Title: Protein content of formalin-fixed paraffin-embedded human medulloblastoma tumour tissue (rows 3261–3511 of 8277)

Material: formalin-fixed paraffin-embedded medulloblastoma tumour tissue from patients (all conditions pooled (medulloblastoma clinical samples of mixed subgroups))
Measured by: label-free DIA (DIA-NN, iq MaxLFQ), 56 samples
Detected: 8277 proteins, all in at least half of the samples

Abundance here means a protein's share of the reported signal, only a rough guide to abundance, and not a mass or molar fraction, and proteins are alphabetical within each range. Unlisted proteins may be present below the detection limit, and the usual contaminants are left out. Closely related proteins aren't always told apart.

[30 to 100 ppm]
AAMDC Mth938 domain-containing protein [Q9H7C9]
ACOT2/ACOT1 Acyl-coenzyme A thioesterase 2, mitochondrial [P49753]
ACSF3 Malonate--CoA ligase ACSF3, mitochondrial [Q4G176]
ADARB1 Double-stranded RNA-specific editase 1 [P78563]
AFM Afamin [P43652]
ALKBH4 Alpha-ketoglutarate-dependent dioxygenase alkB homolog 4 [Q9NXW9]
ALOX5AP Arachidonate 5-lipoxygenase-activating protein [P20292]
ANAPC7 Anaphase-promoting complex subunit 7 [Q9UJX3]
ANKRD17 Ankyrin repeat domain-containing protein 17 [O75179]
ARHGEF1 Rho guanine nucleotide exchange factor 1 [Q92888]
ARHGEF12 Rho guanine nucleotide exchange factor 12 [Q9NZN5]
ARIH1 E3 ubiquitin-protein ligase ARIH1 [Q9Y4X5]
ARIH2 E3 ubiquitin-protein ligase ARIH2 [O95376]
ARMC6 Armadillo repeat-containing protein 6 [Q6NXE6]
ATL3 Atlastin-3 [Q6DD88]
ATP5MK ATP synthase F(0) complex subunit k, mitochondrial [Q96IX5]
ATP6AP2 Renin receptor [O75787]
ATP6V1C1 V-type proton ATPase subunit C 1 [P21283]
BABAM1 BRISC and BRCA1-A complex member 1 [Q9NWV8]
BAG3 BAG family molecular chaperone regulator 3 [O95817]
BID BH3-interacting domain death agonist [P55957]
BIN1 Myc box-dependent-interacting protein 1 [O00499]
BMI1 Polycomb complex protein BMI-1 [P35226]
BRAT1 Integrator complex assembly factor BRAT1 [Q6PJG6]
BRSK2 Serine/threonine-protein kinase BRSK2 [Q8IWQ3]
BTN2A1 Butyrophilin subfamily 2 member A1 [Q7KYR7]
BUD13 BUD13 homolog [Q9BRD0]
BUD31 Protein BUD31 homolog [P41223]
C17orf75 Protein Njmu-R1 [Q9HAS0]
C19orf25 UPF0449 protein C19orf25 [Q9UFG5]
C1orf198 Uncharacterized protein C1orf198 [Q9H425]
C1QB Complement C1q subcomponent subunit B [P02746]
C6 Complement component C6 [P13671]
CAMK1D Calcium/calmodulin-dependent protein kinase type 1D [Q8IU85]
CAMTA2 Calmodulin-binding transcription activator 2 [O94983]
CAVIN2 Caveolae-associated protein 2 [O95810]
CCNK Cyclin-K [O75909]
CCZ1B/CCZ1 Vacuolar fusion protein CCZ1 homolog B [P86790]
CD248 Endosialin [Q9HCU0]
CD9 CD9 antigen [P21926]
CDC23 Cell division cycle protein 23 homolog [Q9UJX2]
CENPA Histone H3-like centromeric protein A [P49450]
CEP97 Centrosomal protein of 97 kDa [Q8IW35]
CHD2 Chromodomain-helicase-DNA-binding protein 2 [O14647]
CHKB Choline/ethanolamine kinase [Q9Y259]
CHORDC1 Cysteine and histidine-rich domain-containing protein 1 [Q9UHD1]
CHP1 Calcineurin B homologous protein 1 [Q99653]
CISD1 CDGSH iron-sulfur domain-containing protein 1 [Q9NZ45]
CLPX ATP-dependent clpX-like chaperone, mitochondrial [O76031]
COG3 Conserved oligomeric Golgi complex subunit 3 [Q96JB2]
COG4 Conserved oligomeric Golgi complex subunit 4 [Q9H9E3]
CRTAP Cartilage-associated protein [O75718]
CSRP2 Cysteine and glycine-rich protein 2 [Q16527]
CTDP1 RNA polymerase II subunit A C-terminal domain phosphatase [Q9Y5B0]
CTSS Cathepsin S [P25774]
CXorf38 Uncharacterized protein CXorf38 [Q8TB03]
DDX41 Probable ATP-dependent RNA helicase DDX41 [Q9UJV9]
DHRS13 Dehydrogenase/reductase SDR family member 13 [Q6UX07]
DIP2C Disco-interacting protein 2 homolog C [Q9Y2E4]
DIS3L2 DIS3-like exonuclease 2 [Q8IYB7]
DLG1 Disks large homolog 1 [Q12959]
DMAC2L ATP synthase subunit s, mitochondrial [Q99766]
DNAJA3 DnaJ homolog subfamily A member 3, mitochondrial [Q96EY1]
DNAJC19 Mitochondrial import inner membrane translocase subunit TIM14 [Q96DA6]
DNPH1 5-hydroxymethyl-dUMP N-hydrolase [O43598]
DUS3L tRNA-dihydrouridine(47) synthase [NAD(P)(+)]-like [Q96G46]
ECI2 Enoyl-CoA delta isomerase 2 [O75521]
EEFSEC Selenocysteine-specific elongation factor [P57772]
EFNB1 Ephrin-B1 [P98172]
EI24 Etoposide-induced protein 2.4 homolog [O14681]
EIF3K Eukaryotic translation initiation factor 3 subunit K [Q9UBQ5]
EIF4G3 Eukaryotic translation initiation factor 4 gamma 3 [O43432]
ELANE Neutrophil elastase [P08246]
ENPEP Glutamyl aminopeptidase [Q07075]
ERBB4 Receptor tyrosine-protein kinase erbB-4 [Q15303]
ERCC2 General transcription and DNA repair factor IIH helicase subunit XPD [P18074]
EXOSC7 Exosome complex component RRP42 [Q15024]
FAM114A2 Protein FAM114A2 [Q9NRY5]
FAM241B Protein FAM241B [Q96D05]
FAM50A Protein FAM50A [Q14320]
FBXL20 F-box/LRR-repeat protein 20 [Q96IG2]
FBXO45 F-box/SPRY domain-containing protein 1 [P0C2W1]
FER Tyrosine-protein kinase Fer [P16591]
FERRY3 Ferry endosomal RAB5 effector complex subunit 3 [Q9NQ89]
FHL3 Four and a half LIM domains protein 3 [Q13643]
FLAD1 FAD synthase [Q8NFF5]
FRG1 Protein FRG1 [Q14331]
FSD1L FSD1-like protein [Q9BXM9]
GALE UDP-glucose 4-epimerase [Q14376]
GALK2 N-acetylgalactosamine kinase [Q01415]
GDAP2 Ganglioside-induced differentiation-associated protein 2 [Q9NXN4]
GLMN Glomulin [Q92990]
GNL2 Nucleolar GTP-binding protein 2 [Q13823]
GPSM2 G-protein-signaling modulator 2 [P81274]
GRAMD1A Protein Aster-A [Q96CP6]
GRPEL1 GrpE protein homolog 1, mitochondrial [Q9HAV7]
GTF2A1 Transcription initiation factor IIA subunit 1 [P52655]
HEATR1 HEAT repeat-containing protein 1 [Q9H583]
HECA Headcase protein homolog [Q9UBI9]
HECTD1 E3 ubiquitin-protein ligase HECTD1 [Q9ULT8]
HGH1 Protein HGH1 homolog [Q9BTY7]
HIKESHI Protein Hikeshi [Q53FT3]
HIRIP3 HIRA-interacting protein 3 [Q9BW71]
HLA-B HLA class I histocompatibility antigen, B alpha chain [P01889]
HM13 Signal peptide peptidase [Q8TCT9]
HOOK3 Protein Hook homolog 3 [Q86VS8]
HSD17B7 3-keto-steroid reductase/17-beta-hydroxysteroid dehydrogenase 7 [P56937]
IFIT5 Interferon-induced protein with tetratricopeptide repeats 5 [Q13325]
IGF1R Insulin-like growth factor 1 receptor [P08069]
IGFALS Insulin-like growth factor-binding protein complex acid labile subunit [P35858]
IGHV3-74/IGHV3-66/IGHV3-53/… Immunoglobulin heavy variable 3-74 [A0A0B4J1X5]
IGKV3D-15/IGKV3-15 Immunoglobulin kappa variable 3D-15 [A0A087WSY6]
INTS10 Integrator complex subunit 10 [Q9NVR2]
KEAP1 Kelch-like ECH-associated protein 1 [Q14145]
KIF11 Kinesin-like protein KIF11 [P52732]
KRR1 KRR1 small subunit processome component homolog [Q13601]
LDAH Lipid droplet-associated hydrolase [Q9H6V9]
LGALSL Galectin-related protein [Q3ZCW2]
LRRC4B Leucine-rich repeat-containing protein 4B [Q9NT99]
LTBP2 Latent-transforming growth factor beta-binding protein 2 [Q14767]
LYSMD2 LysM and putative peptidoglycan-binding domain-containing protein 2 [Q8IV50]
LZTFL1 Leucine zipper transcription factor-like protein 1 [Q9NQ48]
MAGED4 Melanoma-associated antigen D4 [Q96JG8]
MAGT1 Dolichyl-diphosphooligosaccharide--protein glycosyltransferase subunit MAGT1 [Q9H0U3]
MAPK8 Mitogen-activated protein kinase 8 [P45983]
MAVS Mitochondrial antiviral-signaling protein [Q7Z434]
MEAF6 Chromatin modification-related protein MEAF6 [Q9HAF1]
MED14 Mediator of RNA polymerase II transcription subunit 14 [O60244]
MEMO1 Protein MEMO1 [Q9Y316]
MGST3 Glutathione S-transferase 3, mitochondrial [O14880]
MICAL1 [F-actin]-monooxygenase MICAL1 [Q8TDZ2]
MIOS GATOR2 complex protein MIOS [Q9NXC5]
MIX23 Protein MIX23 [Q4VC31]
MLH1 DNA mismatch repair protein Mlh1 [P40692]
MOB4 MOB-like protein phocein [Q9Y3A3]
MRGBP MRG/MORF4L-binding protein [Q9NV56]
MROH1 Maestro heat-like repeat-containing protein family member 1 [Q8NDA8]
MRPL13 Large ribosomal subunit protein uL13m [Q9BYD1]
MRPL3 Large ribosomal subunit protein uL3m [P09001]
MRPL55 Large ribosomal subunit protein mL55 [Q7Z7F7]
MRPS24 Small ribosomal subunit protein uS3m [Q96EL2]
MSH3 DNA mismatch repair protein Msh3 [P20585]
MTHFD1L Monofunctional C1-tetrahydrofolate synthase, mitochondrial [Q6UB35]
MYH11 Myosin-11 [P35749]
NAA50 N-alpha-acetyltransferase 50 [Q9GZZ1]
NCAPD2 Condensin complex subunit 1 [Q15021]
NDUFAB1 Acyl carrier protein, mitochondrial [O14561]
NDUFS4 NADH dehydrogenase [ubiquinone] iron-sulfur protein 4, mitochondrial [O43181]
NF1 Neurofibromin [P21359]
NFIC Nuclear factor 1 C-type [P08651]
NOL11 Nucleolar protein 11 [Q9H8H0]
NOP16 Nucleolar protein 16 [Q9Y3C1]
NSDHL Sterol-4-alpha-carboxylate 3-dehydrogenase, decarboxylating [Q15738]
OGFR Opioid growth factor receptor [Q9NZT2]
OTUD6B Deubiquitinase OTUD6B [Q8N6M0]
PAK4 Serine/threonine-protein kinase PAK 4 [O96013]
PARVA Alpha-parvin [Q9NVD7]
PBLD Phenazine biosynthesis-like domain-containing protein [P30039]
PCYT2 Ethanolamine-phosphate cytidylyltransferase [Q99447]
PDE4D 3',5'-cyclic-AMP phosphodiesterase 4D [Q08499]
PDK2 [Pyruvate dehydrogenase (acetyl-transferring)] kinase isozyme 2, mitochondrial [Q15119]
PDPK1 3-phosphoinositide-dependent protein kinase 1 [O15530]
PELO Protein pelota homolog [Q9BRX2]
PEX5 Peroxisomal targeting signal 1 receptor [P50542]
PHF1 PHD finger protein 1 [O43189]
PHLDB1 Pleckstrin homology-like domain family B member 1 [Q86UU1]
PIK3R4 Phosphoinositide 3-kinase regulatory subunit 4 [Q99570]
PLCL2 Inactive phospholipase C-like protein 2 [Q9UPR0]
PMF1 Polyamine-modulated factor 1 [Q6P1K2]
PMM2 Phosphomannomutase 2 [O15305]
PNPLA8 Calcium-independent phospholipase A2-gamma [Q9NP80]
POFUT2 GDP-fucose protein O-fucosyltransferase 2 [Q9Y2G5]
POGK Pogo transposable element with KRAB domain [Q9P215]
POLR2F DNA-directed RNA polymerases I, II, and III subunit RPABC2 [P61218]
POMGNT2 Protein O-linked-mannose beta-1,4-N-acetylglucosaminyltransferase 2 [Q8NAT1]
PPIE Peptidyl-prolyl cis-trans isomerase E [Q9UNP9]
PPM1L Protein phosphatase 1L [Q5SGD2]
PPOX Protoporphyrinogen oxidase [P50336]
PPP1R10 Serine/threonine-protein phosphatase 1 regulatory subunit 10 [Q96QC0]
PPP1R3F Protein phosphatase 1 regulatory subunit 3F [Q6ZSY5]
PPP6R3 Serine/threonine-protein phosphatase 6 regulatory subunit 3 [Q5H9R7]
PSMG1 Proteasome assembly chaperone 1 [O95456]
PTPN1 Tyrosine-protein phosphatase non-receptor type 1 [P18031]
PTPN12 Tyrosine-protein phosphatase non-receptor type 12 [Q05209]
PXDN Peroxidasin homolog [Q92626]
RAB12 Ras-related protein Rab-12 [Q6IQ22]
RAB39B Ras-related protein Rab-39B [Q96DA2]
RANBP6 Ran-binding protein 6 [O60518]
RETREG3 Reticulophagy regulator 3 [Q86VR2]
RFC1 Replication factor C subunit 1 [P35251]
RGL2 Ral guanine nucleotide dissociation stimulator-like 2 [O15211]
RGMA Repulsive guidance molecule A [Q96B86]
RNASEH2A Ribonuclease H2 subunit A [O75792]
RNF123 E3 ubiquitin-protein ligase RNF123 [Q5XPI4]
RPIA Ribose-5-phosphate isomerase [P49247]
RPS4Y1/RPS4X Small ribosomal subunit protein eS4, Y isoform 1 [P22090]
RUFY1 RUN and FYVE domain-containing protein 1 [Q96T51]
RUFY2 RUN and FYVE domain-containing protein 2 [Q8WXA3]
SEC24D Protein transport protein Sec24D [O94855]
SERPINB9 Serpin B9 [P50453]
SETD3 Actin-histidine N-methyltransferase [Q86TU7]
SETD7 Histone-lysine N-methyltransferase SETD7 [Q8WTS6]
SLC25A46 Mitochondrial outer membrane protein SLC25A46 [Q96AG3]
SLC4A1AP Kanadaptin [Q9BWU0]
SLC8A2 Sodium/calcium exchanger 2 [Q9UPR5]
SLC9A6 Sodium/hydrogen exchanger 6 [Q92581]
SMARCA2 SWI/SNF-related matrix-associated actin-dependent regulator of chromatin subfamily A member 2 [P51531]
SMIM20 Small integral membrane protein 20 [Q8N5G0]
SMOC1 SPARC-related modular calcium-binding protein 1 [Q9H4F8]
SMPD3 Sphingomyelin phosphodiesterase 3 [Q9NY59]
SNCA Alpha-synuclein [P37840]
SNX9 Sorting nexin-9 [Q9Y5X1]
SORBS3 Vinexin [O60504]
SOS1 Son of sevenless homolog 1 [Q07889]
SPATA20 Spermatogenesis-associated protein 20 [Q8TB22]
STAM2 Signal transducing adapter molecule 2 [O75886]
STXBP3 Syntaxin-binding protein 3 [O00186]
SURF6 Surfeit locus protein 6 [O75683]
SV2B Synaptic vesicle glycoprotein 2B [Q7L1I2]
SYNRG Synergin gamma [Q9UMZ2]
TANC2 Protein TANC2 [Q9HCD6]
TASOR Protein TASOR [Q9UK61]
TBCE Tubulin-specific chaperone E [Q15813]
TBL3 Transducin beta-like protein 3 [Q12788]
TBXAS1 Thromboxane-A synthase [P24557]
TCF12 Transcription factor 12 [Q99081]
THTPA Thiamine-triphosphatase [Q9BU02]
TMEM192 Transmembrane protein 192 [Q8IY95]
TMEM68 DGAT1/2-independent enzyme synthesizing storage lipids [Q96MH6]
TOMM34 Mitochondrial import receptor subunit TOM34 [Q15785]
TP53I11 Tumor protein p53-inducible protein 11 [O14683]
TRAFD1 TRAF-type zinc finger domain-containing protein 1 [O14545]
TRAPPC12 Trafficking protein particle complex subunit 12 [Q8WVT3]
TRIM3 Tripartite motif-containing protein 3 [O75382]
TRIM36 E3 ubiquitin-protein ligase TRIM36 [Q9NQ86]
TRIM9 E3 ubiquitin-protein ligase TRIM9 [Q9C026]
TRMT112 Multifunctional methyltransferase subunit TRM112-like protein [Q9UI30]
UBE2G2 Ubiquitin-conjugating enzyme E2 G2 [P60604]
UBFD1 Ubiquitin domain-containing protein UBFD1 [O14562]
UBR1 E3 ubiquitin-protein ligase UBR1 [Q8IWV7]
UTP18 U3 small nucleolar RNA-associated protein 18 homolog [Q9Y5J1]
VIRMA Protein virilizer homolog [Q69YN4]
WASHC4 WASH complex subunit 4 [Q2M389]
WDR81 WD repeat-containing protein 81 [Q562E7]
YARS2 Tyrosine--tRNA ligase, mitochondrial [Q9Y2Z4]
YEATS4 YEATS domain-containing protein 4 [O95619]
YIPF5 Protein YIPF5 [Q969M3]
ZCCHC3 Zinc finger CCHC domain-containing protein 3 [Q9NUD5]
ZFY/ZFX Zinc finger Y-chromosomal protein [P08048]
ZMPSTE24 CAAX prenyl protease 1 homolog [O75844]
ZPR1 Zinc finger protein ZPR1 [O75312]